## TGGT1_277080, Microneme protein MIC5, Toxoplasma gondii

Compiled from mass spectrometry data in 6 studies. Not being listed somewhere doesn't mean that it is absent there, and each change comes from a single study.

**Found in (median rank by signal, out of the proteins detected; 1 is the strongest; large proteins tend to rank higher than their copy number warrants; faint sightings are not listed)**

cultured cells | #140 of 2600 (1 study)
tachyzoites | #240 of 4400 (3 studies, 210 to 420)

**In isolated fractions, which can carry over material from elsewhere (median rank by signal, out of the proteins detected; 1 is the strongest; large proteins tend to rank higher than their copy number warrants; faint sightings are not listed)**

tachyzoites, secreted proteins | #98 of 610 (1 study)

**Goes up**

Toxoplasma gondii infection vs uninfected, in cultured human cells: quantified only in infected (n=6)